Vanilloylglycine

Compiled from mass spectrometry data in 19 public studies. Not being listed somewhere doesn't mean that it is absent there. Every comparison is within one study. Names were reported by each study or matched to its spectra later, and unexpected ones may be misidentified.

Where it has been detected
- blood plasma (Homo sapiens)  8 studies
- whole animal (Aphaenogaster picea)  1 study
- uterine fluid (Bos taurus)  1 study
- blood serum (Canis lupus familiaris)  1 study
- breast milk (Homo sapiens)  1 study
- cecum (Mus musculus with Escherichia coli)  1 study
- blood serum (Mus musculus)  1 study
- cecal contents (Mus musculus)  1 study
- colon mucosa (Mus musculus)  1 study
- proximal small intestine contents (Mus musculus)  1 study
- mid small intestine contents (Mus musculus)  1 study
- distal small intestine contents (Mus musculus)  1 study
- feces (Mus musculus)  1 study
- rumen fluid (Ovis aries)  1 study
- feces (microbial community with Homo sapiens)  1 study

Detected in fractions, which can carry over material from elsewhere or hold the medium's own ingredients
- breast milk, fat fraction (Homo sapiens)  1 study
- breast milk, skim fraction (Homo sapiens)  1 study

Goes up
- cranberry juice vs baseline — blood plasma of healthy young women — 8.6x (n=17)
- cranberry juice vs apple juice — blood plasma of healthy young women — 8x (n=17)
- amoxicillin vs vehicle — luminal contents of the cecum of C57BL/6 mice — 25x (n=6)
- amoxicillin vs vehicle — luminal contents of the colon of C57BL/6 mice — 16x (n=5)
- amoxicillin vs vehicle — luminal contents of the distal small intestine of C57BL/6 mice — 6.8x (n=6)
- amoxicillin vs vehicle — luminal contents of the mid small intestine of C57BL/6 mice — 6.3x (n=6)
- amoxicillin vs vehicle — luminal contents of the stomach of C57BL/6 mice — 4x (n=6)

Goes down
- melioidosis vs culture-negative suspected infection — blood plasma of adult patients hospitalized with suspected infection and control participants — 1.9x (n=22)